Title: Helicobacter pylori Cag island protein (cagN) [Q9ZLU0]

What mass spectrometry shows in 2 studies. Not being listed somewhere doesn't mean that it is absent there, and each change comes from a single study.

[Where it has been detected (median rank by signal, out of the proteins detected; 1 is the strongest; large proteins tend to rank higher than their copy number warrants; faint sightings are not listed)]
cultured cells | rank 840 of 1900 (2 studies, 710 to 980)

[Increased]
shaving supernatant of live Helicobacter pylori strain J99 cells; trypsin shaving vs no trypsin, 30 min, unfixed cells: quantified only in trypsin 30 min (n=4)
shaving supernatant of live Helicobacter pylori strain J99 cells; trypsin shaving vs no trypsin, 10 min, PFA-fixed cells: quantified only in fixed trypsin 10 (n=4)
shaving supernatant of live Helicobacter pylori strain J99 cells; trypsin shaving vs no trypsin, 30 min, PFA-fixed cells: quantified only in fixed trypsin 30 (n=4)